G2/mitotic-specific cyclin-B3 (cyb-3) in Caenorhabditis elegans

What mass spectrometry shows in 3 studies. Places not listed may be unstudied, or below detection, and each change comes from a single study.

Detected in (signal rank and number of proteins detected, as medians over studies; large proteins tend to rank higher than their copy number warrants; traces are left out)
* whole organism	rank 2100 of 3200 (1 study)
* young adult	rank 3300 of 5400 (1 study)

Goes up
* adult day 12 vs adult day 2, both control RNAi [whole adult Caenorhabditis elegans worms fed E. coli HT115]: 2.5x (n=5)
* 200 µg/mL silica nanoparticles vs water mock control [whole 4-day-old adult Caenorhabditis elegans EG1285 unc-47p::GFP GABAergic reporter worms]: 1.8x (n=6)
* cisplatin (300 ug/ml, 6 h) vs untreated, in sek-1 mutants [1-day-old adult Caenorhabditis elegans sek-1 mutant worms]: 1.7x (n=4)